== PDGFD (Platelet-derived growth factor D) in Homo sapiens ==

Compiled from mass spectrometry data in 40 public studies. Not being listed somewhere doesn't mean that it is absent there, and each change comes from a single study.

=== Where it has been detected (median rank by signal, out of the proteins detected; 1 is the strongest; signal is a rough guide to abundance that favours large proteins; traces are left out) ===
• cerebrospinal fluid [#860 of 1200 (1 study)]
• urine [#1100 of 2000 (1 study)]
• platelets [#2200 of 3800 (2 studies, 1800 to 2600)]
• EGI-1 cells [#2700 of 5800 (1 study)]
• aortic valve [#2300 of 3800 (1 study)]
• dermal fibroblasts [#3300 of 7100 (2 studies, 2800 to 3700)]
• skin fibroblasts [#3400 of 7300 (2 studies, 2900 to 3800)]
• adrenal gland [#3500 of 6900 (2 studies)]
• Ramos cells [#3600 of 6800 (1 study)]
• thoracic aorta [#3800 of 6800 (1 study)]
• choroid plexus organoids [#4400 of 6300 (1 study)]

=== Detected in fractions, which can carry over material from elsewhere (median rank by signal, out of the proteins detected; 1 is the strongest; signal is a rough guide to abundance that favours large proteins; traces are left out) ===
• A549 cells, culture medium [#100 of 1400 (3 studies, 52 to 180)]
• LN-18 cells, culture medium [#90 of 510 (1 study)]
• NCI-H2081 cells, culture medium [#190 of 1400 (1 study)]
• iPSC-derived cardiomyocytes, culture medium [#290 of 1500 (1 study)]
• ASC52telo cells, extracellular vesicles [#460 of 3700 (1 study)]
• dental pulp stem cells, culture medium [#360 of 2300 (1 study)]
• iPSC-derived astrocytes, culture medium [#460 of 3100 (1 study)]
• bone marrow mesenchymal stromal cells, culture medium [#430 of 1900 (1 study)]

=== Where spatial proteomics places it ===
• nucleus (UniProt gives secreted) [SGBS preadipocytes]

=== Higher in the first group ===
• osteogenic induction for 14 days vs growth medium (day 0), control shRNA cells — human ASC/TERT1 adipose-derived mesenchymal stem cells carrying a control shRNA vector — quantified only in shCtrl day 14 (n=3)
• conversion into adipocyte-like cells vs non-converted fibroblasts — normal human dermal fibroblasts cultured in vitro — quantified only in Adipocyte-like (n=6)
• iPSC 201B7 vs parental dermal fibroblasts — human induced pluripotent stem cells 201B7 vs human dermal fibroblasts HDF1388 in culture — 2.8× (n=3)
• day 60 vs day 5 of maturation, wild type — human iPSC-derived cardiomyocytes — quantified only in WT day 60 flat (n=3)
• day 60 vs day 5 of maturation, cTnC D65A mutant — human iPSC-derived cardiomyocytes — quantified only in D65A day 60 flat (n=3)
• crenolanib vs PDGFB — conditioned medium of human pancreatic stellate cells — 3.1× (n=3)
• differentiation for 10 days vs undifferentiated, wild type — human SH-SY5Y neuroblastoma cells — quantified only in WT differentiated 10 (n=3)

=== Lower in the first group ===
• adrenocortical tumour vs normal adrenal tissue — adrenal gland tissue from children — 1.9× (n=32)
• COVID-19 patients vs healthy controls — high-abundance-protein-depleted serum from adult humans — 1.4× (n=7)
• alpha variant SARS-CoV-2 (7 days) vs not infected — human Calu-3 lung adenocarcinoma cells — 1.6× (n=3)
• hepatocellular carcinoma vs intrahepatic cholangiocarcinoma on normal liver — fresh-frozen tumour tissue from patients with liver or bile duct cancers — 4.8× (n=6)
• squamous cell carcinoma vs adenocarcinoma — early-stage non-small cell lung cancer tumours — 1.5× (n=32)
• E6 medium (no FGF2 or TGFβ, 48 h) vs E8 medium — conditioned culture medium of human Man-13 embryonic stem cells — 3.7× (n=4)
• 12 h after enzymatic dissociation vs undissociated monolayer — human induced pluripotent stem cell-derived retinal pigment epithelium monolayers — 2.3× (n=3)
• 48 h after enzymatic dissociation vs undissociated monolayer — human induced pluripotent stem cell-derived retinal pigment epithelium monolayers — 2.4× (n=3)

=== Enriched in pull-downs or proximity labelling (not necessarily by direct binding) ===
• N-terminally FLAG-HA-tagged FAM98A pull-down vs parental cells without construct — anti-FLAG pull-downs from human HEK Flp-In T-REx 293 cells — 2.4× (n=3)
• biotinylated glycoproteins vs non-biotinylated background, parental cells — culture medium of human 293T cells — quantified only in PAR secretome (n=4)
• biotinylated glycoproteins vs non-biotinylated background, parental cells — cell surface of human 293T cells — quantified only in PAR surface (n=4)
• biotinylated glycoproteins vs non-biotinylated background, TECPR2 mutant cells — cell surface of human 293T cells — quantified only in MUT surface (n=4)
• 3D spheres enriched for cancer stem cells vs adherent 2D culture — primary high-grade serous ovarian cancer cells derived from patient ascites and cultured ex vivo — 1.8× (n=10)

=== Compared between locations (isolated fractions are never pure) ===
• late vs early endosomes, infected without amphotericin B — Homo sapiens A549 cells — 1.6× lower (n=3)
• amniotic mesenchymal stem cell medium vs amniotic epithelial cell medium — Homo sapiens culture medium — quantified only in hAMSC medium (n=3)